# CSNK2B Casein kinase II subunit beta in Equus caballus [ENSECAP00000018636]

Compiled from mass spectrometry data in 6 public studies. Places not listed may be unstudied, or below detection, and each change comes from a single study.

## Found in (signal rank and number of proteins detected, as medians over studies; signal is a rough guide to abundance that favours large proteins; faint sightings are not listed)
myofibroblasts | no. 1100 of 3200 (1 study)
endometrium | no. 920 of 2000 (1 study)
right atrium | no. 1700 of 3900 (2 studies, 1600 to 1800)
right ventricle | no. 1900 of 4600 (1 study)
left ventricle | no. 1700 of 3600 (2 studies, 1600 to 1800)
left atrium | no. 1800 of 3100 (3 studies, 1600 to 1900)
superficial digital flexor tendon | no. 2600 of 4600 (1 study)
deep digital flexor tendon | no. 2500 of 3900 (1 study)
common digital extensor tendon | no. 2500 of 3800 (1 study)